**Zbtb2-HAF interaction partners in Ubn2-knockout versus wild-type mouse TNG-A embryonic stem cells**

Ubinuclein-2 (Ubn2) is a subunit of the HIRA complex, which deposits the histone variant H3.3 into chromatin. Dominant-negative Zbtb2-HAF was expressed in TNG-A embryonic stem cells with or without a Ubn2 knockout. It was captured on streptavidin from nuclear lysates to see which partners depend on Ubn2.

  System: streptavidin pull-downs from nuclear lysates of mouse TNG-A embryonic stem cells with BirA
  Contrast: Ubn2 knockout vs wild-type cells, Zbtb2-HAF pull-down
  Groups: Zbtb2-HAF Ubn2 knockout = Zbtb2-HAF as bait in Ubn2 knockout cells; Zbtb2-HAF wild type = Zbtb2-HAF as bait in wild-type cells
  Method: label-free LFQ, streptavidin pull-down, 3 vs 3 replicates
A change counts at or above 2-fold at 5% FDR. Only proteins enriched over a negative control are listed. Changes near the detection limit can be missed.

Of 39 proteins tested, none was higher and 2 lower in “Zbtb2-HAF Ubn2 knockout” than in “Zbtb2-HAF wild type”.

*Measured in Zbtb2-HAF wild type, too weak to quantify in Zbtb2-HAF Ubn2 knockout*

| gene | name | replicates detected |
| --- | --- | --- |
| Ubn2 | Ubinuclein-2 | 3/3 |
| Hira | Protein HIRA | 3/3 |

As expected, Ubn2 was not detected in pull-downs from the knockout cells. Hira was not detected either, consistent with Hira associating with Zbtb2 through Ubn2.